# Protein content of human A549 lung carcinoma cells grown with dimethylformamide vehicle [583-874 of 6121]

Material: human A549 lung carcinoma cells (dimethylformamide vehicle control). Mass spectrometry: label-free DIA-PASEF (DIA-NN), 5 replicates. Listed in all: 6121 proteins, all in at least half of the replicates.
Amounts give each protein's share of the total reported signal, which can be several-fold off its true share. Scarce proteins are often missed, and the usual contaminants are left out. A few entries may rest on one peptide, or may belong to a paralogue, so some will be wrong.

| gene | protein name | abundance (%) | found in |
| --- | --- | --- | --- |
| ECI1 | Enoyl-CoA delta isomerase 1, mitochondrial | 0.034 | 5/5 |
| WDR1 | WD repeat-containing protein 1 | 0.034 | 5/5 |
| ENO2 | Gamma-enolase | 0.034 | 5/5 |
| TMED9 | Transmembrane emp24 domain-containing protein 9 | 0.034 | 5/5 |
| AIFM1 | Apoptosis-inducing factor 1, mitochondrial | 0.034 | 5/5 |
| TIMM13 | Mitochondrial import inner membrane translocase subunit Tim13 | 0.034 | 5/5 |
| PNP | Purine nucleoside phosphorylase | 0.034 | 5/5 |
| CALU | Calumenin | 0.034 | 5/5 |
| NDUFS3 | NADH dehydrogenase [ubiquinone] iron-sulfur protein 3, mitochondrial | 0.034 | 5/5 |
| ELOB | Elongin-B | 0.034 | 5/5 |
| HADHB | Trifunctional enzyme subunit beta, mitochondrial | 0.034 | 5/5 |
| SRP14 | Signal recognition particle 14 kDa protein | 0.033 | 5/5 |
| AHNAK2 | Protein AHNAK2 | 0.033 | 5/5 |
| DNAJB1 | DnaJ homolog subfamily B member 1 | 0.033 | 5/5 |
| FDXR | NADPH:adrenodoxin oxidoreductase, mitochondrial | 0.033 | 5/5 |
| RBM4 | RNA-binding protein 4 | 0.033 | 5/5 |
| CDS2 | Phosphatidate cytidylyltransferase 2 | 0.033 | 5/5 |
| GLRX3 | Glutaredoxin-3 | 0.033 | 5/5 |
| OCIAD1 | OCIA domain-containing protein 1 | 0.033 | 5/5 |
| SLC2A1 | Solute carrier family 2, facilitated glucose transporter member 1 | 0.033 | 5/5 |
| SRC | Proto-oncogene tyrosine-protein kinase Src | 0.033 | 5/5 |
| INF2 | Inverted formin-2 | 0.033 | 5/5 |
| CHMP2A | Charged multivesicular body protein 2a | 0.033 | 5/5 |
| NIBAN2 | Protein Niban 2 | 0.033 | 5/5 |
| COMT | Catechol O-methyltransferase | 0.033 | 5/5 |
| ACTR2 | Actin-related protein 2 | 0.032 | 5/5 |
| PSMC2 | 26S proteasome regulatory subunit 7 | 0.032 | 5/5 |
| ANXA11 | Annexin A11 | 0.032 | 5/5 |
| PSMA6 | Proteasome subunit alpha type-6 | 0.032 | 5/5 |
| SHMT2 | Serine hydroxymethyltransferase, mitochondrial | 0.032 | 5/5 |
| HNRNPDL | Heterogeneous nuclear ribonucleoprotein D-like | 0.032 | 5/5 |
| VARS1 | Valine--tRNA ligase | 0.032 | 5/5 |
| MAT2A | S-adenosylmethionine synthase isoform type-2 | 0.032 | 5/5 |
| IMMT | MICOS complex subunit MIC60 | 0.032 | 5/5 |
| EIF3E | Eukaryotic translation initiation factor 3 subunit E | 0.032 | 5/5 |
| HNRNPL | Heterogeneous nuclear ribonucleoprotein L | 0.032 | 5/5 |
| PSMA5 | Proteasome subunit alpha type-5 | 0.032 | 5/5 |
| TBCB | Tubulin-folding cofactor B | 0.032 | 5/5 |
| SMC2 | Structural maintenance of chromosomes protein 2 | 0.032 | 5/5 |
| NDUFA9 | NADH dehydrogenase [ubiquinone] 1 alpha subcomplex subunit 9, mitochondrial | 0.032 | 5/5 |
| AHSA1 | Activator of 90 kDa heat shock protein ATPase homolog 1 | 0.032 | 5/5 |
| PARP1 | Poly [ADP-ribose] polymerase 1 | 0.031 | 5/5 |
| WDR36 | WD repeat-containing protein 36 | 0.031 | 5/5 |
| WASHC4 | WASH complex subunit 4 | 0.031 | 5/5 |
| PLD3 | 5'-3' exonuclease PLD3 | 0.031 | 5/5 |
| EIF4H | Eukaryotic translation initiation factor 4H | 0.031 | 5/5 |
| H2BC11 | Histone H2B type 1-J | 0.031 | 5/5 |
| COPB2 | Coatomer subunit beta' | 0.031 | 5/5 |
| UBQLN1 | Ubiquilin-1 | 0.031 | 5/5 |
| TCP1 | T-complex protein 1 subunit alpha | 0.031 | 5/5 |
| RPL22 | Large ribosomal subunit protein eL22 | 0.031 | 5/5 |
| GPD2 | Glycerol-3-phosphate dehydrogenase, mitochondrial | 0.031 | 5/5 |
| API5 | Apoptosis inhibitor 5 | 0.031 | 5/5 |
| ACTC1 | Actin, alpha cardiac muscle 1 | 0.031 | 5/5 |
| DHX15 | ATP-dependent RNA helicase DHX15 | 0.031 | 5/5 |
| CAMK2D | Calcium/calmodulin-dependent protein kinase type II subunit delta | 0.031 | 5/5 |
| EFTUD2 | 116 kDa U5 small nuclear ribonucleoprotein component | 0.031 | 5/5 |
| HNRNPR | Heterogeneous nuclear ribonucleoprotein R | 0.03 | 5/5 |
| SQOR | Sulfide:quinone oxidoreductase, mitochondrial | 0.03 | 5/5 |
| RUVBL2 | RuvB-like 2 | 0.03 | 5/5 |
| MARS1 | Methionine--tRNA ligase, cytoplasmic | 0.03 | 5/5 |
| PSMC1 | 26S proteasome regulatory subunit 4 | 0.03 | 5/5 |
| HP1BP3 | Heterochromatin protein 1-binding protein 3 | 0.03 | 5/5 |
| BOLA2B | BolA-like protein 2 | 0.03 | 5/5 |
| ITGA3 | Integrin alpha-3 | 0.03 | 5/5 |
| CTNNA1 | Catenin alpha-1 | 0.03 | 5/5 |
| ALYREF | THO complex subunit 4 | 0.03 | 5/5 |
| FXR1 | RNA-binding protein FXR1 | 0.03 | 5/5 |
| YBX1 | Y-box-binding protein 1 | 0.03 | 5/5 |
| LMNB1 | Lamin-B1 | 0.03 | 5/5 |
| BASP1 | Brain acid soluble protein 1 | 0.03 | 5/5 |
| DPYSL2 | Dihydropyrimidinase-related protein 2 | 0.03 | 5/5 |
| EPB41L1 | Erythrocyte membrane protein band 4.1 like 1 | 0.03 | 5/5 |
| GSPT2 | Eukaryotic peptide chain release factor GTP-binding subunit ERF3B | 0.03 | 5/5 |
| PSAT1 | Phosphoserine aminotransferase | 0.03 | 5/5 |
| MRTO4 | mRNA turnover protein 4 homolog | 0.03 | 5/5 |
| GALE | UDP-glucose 4-epimerase | 0.03 | 5/5 |
| PRPF8 | Pre-mRNA-processing-splicing factor 8 | 0.029 | 5/5 |
| MINPP1 | Multiple inositol polyphosphate phosphatase 1 | 0.029 | 5/5 |
| TPD52L2 | Tumor protein D54 | 0.029 | 5/5 |
| MAP1B | Microtubule-associated protein 1B | 0.029 | 5/5 |
| EIF5 | Eukaryotic translation initiation factor 5 | 0.029 | 5/5 |
| ABCC1 | Multidrug resistance-associated protein 1 | 0.029 | 5/5 |
| LTA4H | Leukotriene A-4 hydrolase | 0.029 | 5/5 |
| UGGT1 | UDP-glucose:glycoprotein glucosyltransferase 1 | 0.029 | 5/5 |
| NOL9 | Polynucleotide 5'-hydroxyl-kinase NOL9 | 0.029 | 5/5 |
| KDM4B | Lysine-specific demethylase 4B | 0.029 | 3/5 |
| MAP4 | Microtubule-associated protein | 0.029 | 5/5 |
| MGST2 | Microsomal glutathione S-transferase 2 | 0.029 | 5/5 |
| NAP1L4 | Nucleosome assembly protein 1-like 4 | 0.029 | 5/5 |
| TBCA | Tubulin-specific chaperone A | 0.029 | 5/5 |
| PSMD12 | 26S proteasome non-ATPase regulatory subunit 12 | 0.029 | 5/5 |
| SRP9 | Signal recognition particle 9 kDa protein | 0.029 | 5/5 |
| NPEPPS | Puromycin-sensitive aminopeptidase | 0.029 | 5/5 |
| PYGL | Glycogen phosphorylase, liver form | 0.029 | 5/5 |
| NDUFB1 | NADH dehydrogenase [ubiquinone] 1 beta subcomplex subunit 1 | 0.029 | 5/5 |
| HDAC2 | Histone deacetylase 2 | 0.029 | 5/5 |
| NUMA1 | Nuclear mitotic apparatus protein 1 | 0.029 | 5/5 |
| PGP | Glycerol-3-phosphate phosphatase | 0.029 | 5/5 |
| NSF | Vesicle-fusing ATPase | 0.029 | 5/5 |
| PCYOX1 | Prenylcysteine oxidase 1 | 0.029 | 5/5 |
| STAT1 | Signal transducer and activator of transcription 1-alpha/beta | 0.029 | 5/5 |
| MCM7 | DNA replication licensing factor MCM7 | 0.029 | 5/5 |
| RPL29 | Large ribosomal subunit protein eL29 | 0.028 | 5/5 |
| MCM5 | DNA replication licensing factor MCM5 | 0.028 | 5/5 |
| GIGYF2 | GRB10-interacting GYF protein 2 | 0.028 | 5/5 |
| RBM17 | Splicing factor 45 | 0.028 | 5/5 |
| PGM1 | Phosphoglucomutase-1 | 0.028 | 5/5 |
| SSRP1 | FACT complex subunit SSRP1 | 0.028 | 5/5 |
| PFKP | ATP-dependent 6-phosphofructokinase, platelet type | 0.028 | 5/5 |
| CRYZ | Quinone oxidoreductase | 0.028 | 5/5 |
| DCTPP1 | dCTP pyrophosphatase 1 | 0.028 | 5/5 |
| NDUFAB1 | Acyl carrier protein, mitochondrial | 0.028 | 5/5 |
| PPA1 | Inorganic pyrophosphatase | 0.028 | 5/5 |
| ATP1B1 | Sodium/potassium-transporting ATPase subunit beta-1 | 0.028 | 5/5 |
| LNPEP | Leucyl-cystinyl aminopeptidase | 0.028 | 5/5 |
| SPTBN1 | Spectrin beta chain, non-erythrocytic 1 | 0.028 | 5/5 |
| ABCE1 | ATP-binding cassette sub-family E member 1 | 0.028 | 5/5 |
| MORC2 | ATPase MORC2 | 0.028 | 5/5 |
| GSPT1 | Eukaryotic peptide chain release factor GTP-binding subunit ERF3A | 0.028 | 5/5 |
| MTDH | Protein LYRIC | 0.028 | 5/5 |
| XRN2 | 5'-3' exoribonuclease 2 | 0.028 | 5/5 |
| EHD2 | EH domain-containing protein 2 | 0.028 | 5/5 |
| CAPN1 | Calpain-1 catalytic subunit | 0.028 | 5/5 |
| PSMC6 | 26S proteasome regulatory subunit 10B | 0.028 | 5/5 |
| IDH2 | Isocitrate dehydrogenase [NADP], mitochondrial | 0.027 | 5/5 |
| CAVIN1 | Caveolae-associated protein 1 | 0.027 | 5/5 |
| RCC2 | Protein RCC2 | 0.027 | 5/5 |
| HACD3 | Very-long-chain (3R)-3-hydroxyacyl-CoA dehydratase 3 | 0.027 | 5/5 |
| PTGR1 | Prostaglandin reductase 1 | 0.027 | 5/5 |
| NDUFB6 | NADH dehydrogenase [ubiquinone] 1 beta subcomplex subunit 6 | 0.027 | 5/5 |
| CCAR2 | Cell cycle and apoptosis regulator protein 2 | 0.027 | 5/5 |
| CES1 | Liver carboxylesterase 1 | 0.027 | 5/5 |
| STT3B | Dolichyl-diphosphooligosaccharide--protein glycosyltransferase subunit STT3B | 0.027 | 5/5 |
| SLC12A2 | Solute carrier family 12 member 2 | 0.027 | 5/5 |
| PLPBP | Pyridoxal phosphate homeostasis protein | 0.027 | 5/5 |
| NOP16 | Nucleolar protein 16 | 0.027 | 5/5 |
| XPO5 | Exportin-5 | 0.027 | 5/5 |
| SLIRP | SRA stem-loop-interacting RNA-binding protein, mitochondrial | 0.027 | 5/5 |
| GRB2 | Growth factor receptor-bound protein 2 | 0.027 | 5/5 |
| TIPRL | TIP41-like protein | 0.027 | 5/5 |
| APMAP | Adipocyte plasma membrane-associated protein | 0.027 | 5/5 |
| UBA2 | SUMO-activating enzyme subunit 2 | 0.027 | 5/5 |
| GLOD4 | Glyoxalase domain-containing protein 4 | 0.027 | 5/5 |
| SNRPE | Small nuclear ribonucleoprotein E | 0.027 | 5/5 |
| ARPC3 | Actin-related protein 2/3 complex subunit 3 | 0.027 | 5/5 |
| PDHA1 | Pyruvate dehydrogenase E1 component subunit alpha, somatic form, mitochondrial | 0.026 | 5/5 |
| TGM2 | Protein-glutamine gamma-glutamyltransferase 2 | 0.026 | 5/5 |
| RDX | Radixin | 0.026 | 5/5 |
| CPNE8 | Copine-8 | 0.026 | 5/5 |
| STMN1 | Stathmin | 0.026 | 5/5 |
| TUBA3C | Tubulin alpha-3C chain | 0.026 | 5/5 |
| MAGI3 | Membrane-associated guanylate kinase, WW and PDZ domain-containing protein 3 | 0.026 | 4/5 |
| NSDHL | Sterol-4-alpha-carboxylate 3-dehydrogenase, decarboxylating | 0.026 | 5/5 |
| EIF5A | Eukaryotic translation initiation factor 5A-1 | 0.026 | 5/5 |
| NDFIP1 | NEDD4 family-interacting protein 1 | 0.026 | 5/5 |
| HMGB3 | High mobility group protein B3 | 0.026 | 5/5 |
| VPS35L | VPS35 endosomal protein-sorting factor-like | 0.026 | 5/5 |
| BAX | Apoptosis regulator BAX | 0.026 | 5/5 |
| HARS1 | Histidine--tRNA ligase, cytoplasmic | 0.026 | 5/5 |
| RANBP1 | Ran-specific GTPase-activating protein | 0.026 | 5/5 |
| TECR | Very-long-chain enoyl-CoA reductase | 0.026 | 5/5 |
| YLPM1 | YLP motif-containing protein 1 | 0.026 | 5/5 |
| ANXA7 | Annexin A7 | 0.026 | 5/5 |
| SNRPB | Small nuclear ribonucleoprotein-associated proteins B and B' | 0.026 | 5/5 |
| BSG | Basigin | 0.026 | 5/5 |
| BCCIP | BRCA2 and CDKN1A-interacting protein | 0.026 | 5/5 |
| A0A3B3ITR4 | Krev interaction trapped protein 1 | 0.026 | 5/5 |
| TOM1L2 | TOM1-like protein 2 | 0.026 | 5/5 |
| ATP5F1D | ATP synthase F(1) complex subunit delta, mitochondrial | 0.025 | 5/5 |
| CD44 | CD44 antigen | 0.025 | 5/5 |
| GLO1 | Lactoylglutathione lyase | 0.025 | 5/5 |
| CSK | Tyrosine-protein kinase CSK | 0.025 | 5/5 |
| PTBP1 | Polypyrimidine tract-binding protein 1 | 0.025 | 5/5 |
| ILF2 | Interleukin enhancer-binding factor 2 | 0.025 | 5/5 |
| TRMT112 | Multifunctional methyltransferase subunit TRM112-like protein | 0.025 | 5/5 |
| UBE2M | NEDD8-conjugating enzyme Ubc12 | 0.025 | 5/5 |
| MRPS31 | Small ribosomal subunit protein mS31 | 0.025 | 5/5 |
| SRSF9 | Serine/arginine-rich splicing factor 9 | 0.025 | 5/5 |
| LARS1 | Leucine--tRNA ligase, cytoplasmic | 0.025 | 5/5 |
| CSTB | Cystatin-B | 0.025 | 5/5 |
| CKAP4 | Cytoskeleton-associated protein 4 | 0.025 | 5/5 |
| ELAVL1 | ELAV-like protein 1 | 0.025 | 5/5 |
| DDX18 | ATP-dependent RNA helicase DDX18 | 0.025 | 5/5 |
| P3H1 | Prolyl 3-hydroxylase 1 | 0.025 | 5/5 |
| RPL35A | Large ribosomal subunit protein eL33 | 0.025 | 5/5 |
| ME1 | NADP-dependent malic enzyme | 0.025 | 5/5 |
| MLEC | Malectin | 0.025 | 5/5 |
| GCLM | Glutamate--cysteine ligase regulatory subunit | 0.025 | 5/5 |
| MTREX | Exosome RNA helicase MTR4 | 0.025 | 5/5 |
| TMX2 | Thioredoxin-related transmembrane protein 2 | 0.024 | 5/5 |
| GRWD1 | Glutamate-rich WD repeat-containing protein 1 | 0.024 | 5/5 |
| NUDCD1 | NudC domain-containing protein 1 | 0.024 | 5/5 |
| LONP1 | Lon protease homolog, mitochondrial | 0.024 | 5/5 |
| FERMT2 | Fermitin family homolog 2 | 0.024 | 5/5 |
| PRPF19 | Pre-mRNA-processing factor 19 | 0.024 | 5/5 |
| TIGAR | Fructose-2,6-bisphosphatase TIGAR | 0.024 | 5/5 |
| NUP93 | Nuclear pore complex protein Nup93 | 0.024 | 5/5 |
| SLTM | SAFB-like transcription modulator | 0.024 | 5/5 |
| GEMIN4 | Gem-associated protein 4 | 0.024 | 5/5 |
| GET3 | ATPase GET3 | 0.024 | 5/5 |
| ATP2B1 | Plasma membrane calcium-transporting ATPase 1 | 0.024 | 5/5 |
| CTSB | Cathepsin B | 0.024 | 5/5 |
| HPCAL1 | Hippocalcin-like protein 1 | 0.024 | 5/5 |
| EIF6 | Eukaryotic translation initiation factor 6 | 0.024 | 5/5 |
| ACSL3 | Fatty acid CoA ligase Acsl3 | 0.024 | 5/5 |
| MRPL15 | Large ribosomal subunit protein uL15m | 0.024 | 5/5 |
| CTNNBL1 | Beta-catenin-like protein 1 | 0.024 | 5/5 |
| NANS | N-acetylneuraminate-9-phosphate synthase | 0.024 | 5/5 |
| ARFGEF1 | Brefeldin A-inhibited guanine nucleotide-exchange protein 1 | 0.024 | 5/5 |
| CAP1 | Adenylyl cyclase-associated protein 1 | 0.024 | 5/5 |
| ACTN1 | Alpha-actinin-1 | 0.024 | 5/5 |
| PIK3C2A | Phosphatidylinositol 4-phosphate 3-kinase C2 domain-containing subunit alpha | 0.024 | 5/5 |
| ME2 | NAD-dependent malic enzyme, mitochondrial | 0.024 | 5/5 |
| NLRP2 | NACHT, LRR and PYD domains-containing protein 2 | 0.024 | 5/5 |
| EHD1 | EH domain-containing protein 1 | 0.024 | 5/5 |
| MSH6 | DNA mismatch repair protein Msh6 | 0.024 | 5/5 |
| BCAP31 | B-cell receptor-associated protein 31 | 0.024 | 5/5 |
| PDLIM5 | PDZ and LIM domain protein 5 | 0.024 | 5/5 |
| ATP1A1 | Sodium/potassium-transporting ATPase subunit alpha-1 | 0.024 | 5/5 |
| ATP6V1H | V-type proton ATPase subunit H | 0.024 | 5/5 |
| PSMD13 | 26S proteasome non-ATPase regulatory subunit 13 | 0.024 | 5/5 |
| ASB9 | Ankyrin repeat and SOCS box protein 9 | 0.024 | 5/5 |
| DNM1L | Dynamin-1-like protein | 0.024 | 5/5 |
| PPM1G | Protein phosphatase 1G | 0.024 | 5/5 |
| HDGF | Hepatoma-derived growth factor | 0.024 | 5/5 |
| ARHGEF1 | Rho guanine nucleotide exchange factor 1 | 0.023 | 5/5 |
| CTTN | Src substrate cortactin | 0.023 | 5/5 |
| EIF3K | Eukaryotic translation initiation factor 3 subunit K | 0.023 | 5/5 |
| GHITM | Growth hormone-inducible transmembrane protein | 0.023 | 5/5 |
| NMT1 | Glycylpeptide N-tetradecanoyltransferase 1 | 0.023 | 5/5 |
| PRP4K | Serine/threonine-protein kinase PRP4 homolog | 0.023 | 5/5 |
| SRM | Spermidine synthase | 0.023 | 5/5 |
| SMS | Spermine synthase | 0.023 | 5/5 |
| TXNRD1 | Thioredoxin reductase 1, cytoplasmic | 0.023 | 5/5 |
| CACYBP | Calcyclin-binding protein | 0.023 | 5/5 |
| ACAA1 | 3-ketoacyl-CoA thiolase, peroxisomal | 0.023 | 5/5 |
| HMOX1 | Heme oxygenase 1 | 0.023 | 5/5 |
| CNPY2 | Protein canopy homolog 2 | 0.023 | 5/5 |
| CAD | Multifunctional protein CAD | 0.023 | 5/5 |
| ALCAM | CD166 antigen | 0.023 | 5/5 |
| TMEM109 | Voltage-gated monoatomic cation channel TMEM109 | 0.023 | 5/5 |
| MAT2B | Methionine adenosyltransferase 2 subunit beta | 0.023 | 5/5 |
| SUPT16H | FACT complex subunit SPT16 | 0.023 | 5/5 |
| NOL6 | Nucleolar protein 6 | 0.023 | 5/5 |
| TFG | Protein TFG | 0.023 | 5/5 |
| PDCD2L | Programmed cell death protein 2-like | 0.023 | 5/5 |
| PDHB | Pyruvate dehydrogenase E1 component subunit beta, mitochondrial | 0.023 | 5/5 |
| S100A11 | Protein S100-A11 | 0.023 | 5/5 |
| PRAME | PRAME nuclear receptor transcriptional regulator | 0.023 | 5/5 |
| ANXA6 | Annexin A6 | 0.023 | 5/5 |
| NACA | Nascent polypeptide-associated complex subunit alpha, muscle-specific form | 0.023 | 5/5 |
| DHX29 | ATP-dependent RNA helicase DHX29 | 0.023 | 5/5 |
| PSMA2 | Proteasome subunit alpha type-2 | 0.023 | 5/5 |
| RECQL | ATP-dependent DNA helicase Q1 | 0.023 | 5/5 |
| GAA | Lysosomal alpha-glucosidase | 0.023 | 5/5 |
| RAB5C | Ras-related protein Rab-5C | 0.023 | 5/5 |
| CLUH | Clustered mitochondria protein homolog | 0.023 | 5/5 |
| CPS1 | Carbamoyl-phosphate synthase [ammonia], mitochondrial | 0.023 | 5/5 |
| NCAPD2 | Condensin complex subunit 1 | 0.023 | 5/5 |
| NDUFS2 | NADH dehydrogenase [ubiquinone] iron-sulfur protein 2, mitochondrial | 0.023 | 5/5 |
| YWHAH | 14-3-3 protein eta | 0.023 | 5/5 |
| TMX1 | Thioredoxin-related transmembrane protein 1 | 0.023 | 5/5 |
| DSG2 | Desmoglein-2 | 0.022 | 5/5 |
| NUDC | Nuclear migration protein nudC | 0.022 | 5/5 |
| SARNP | SAP domain-containing ribonucleoprotein | 0.022 | 5/5 |
| VPS35 | Vacuolar protein sorting-associated protein 35 | 0.022 | 5/5 |
| THRAP3 | Thyroid hormone receptor-associated protein 3 | 0.022 | 5/5 |
| CYB5A | Cytochrome b5 | 0.022 | 5/5 |
| PROCR | Endothelial protein C receptor | 0.022 | 5/5 |
| KPNA2 | Importin subunit alpha-1 | 0.022 | 5/5 |
| SLC25A24 | Mitochondrial adenyl nucleotide antiporter SLC25A24 | 0.022 | 5/5 |
| PLP2 | Proteolipid protein 2 | 0.022 | 5/5 |
| MRPL47 | Large ribosomal subunit protein uL29m | 0.022 | 5/5 |
| BZW2 | eIF5-mimic protein 1 | 0.022 | 5/5 |
| RCN1 | Reticulocalbin-1 | 0.022 | 5/5 |
| IGF2BP3 | Insulin-like growth factor 2 mRNA-binding protein 3 | 0.022 | 5/5 |
| BTF3 | Transcription factor BTF3 | 0.022 | 5/5 |
| SNRPD2 | Small nuclear ribonucleoprotein Sm D2 | 0.022 | 5/5 |
| COX6C | Cytochrome c oxidase subunit 6C | 0.022 | 5/5 |
| ALDH1B1 | Aldehyde dehydrogenase X, mitochondrial | 0.022 | 5/5 |
| MAPK1 | Mitogen-activated protein kinase 1 | 0.022 | 5/5 |
| GCLC | Glutamate--cysteine ligase catalytic subunit | 0.022 | 5/5 |
| GSS | Glutathione synthetase | 0.022 | 5/5 |
| ARPC2 | Actin-related protein 2/3 complex subunit 2 | 0.022 | 5/5 |
| ACO1 | Cytoplasmic aconitate hydratase | 0.022 | 5/5 |
| RAB7A | Ras-related protein Rab-7a | 0.022 | 5/5 |
| SF3B3 | Splicing factor 3B subunit 3 | 0.022 | 5/5 |
| MOB4 | MOB-like protein phocein | 0.022 | 5/5 |
| ST13 | Hsc70-interacting protein | 0.022 | 5/5 |
| PSMC5 | 26S proteasome regulatory subunit 8 | 0.022 | 5/5 |
| PFN2 | Profilin | 0.022 | 5/5 |